Mytilus galloprovincialis Lupus La protein (MGAL_10B084019) [A0A8B6G660]

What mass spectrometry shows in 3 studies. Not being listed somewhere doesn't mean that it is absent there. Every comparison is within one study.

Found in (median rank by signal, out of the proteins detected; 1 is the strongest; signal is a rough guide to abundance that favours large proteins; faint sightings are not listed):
* gill | #250 of 3600 (1 study)
* hemocytes | #300 of 1100 (1 study)
* oocytes | #1100 of 2700 (1 study)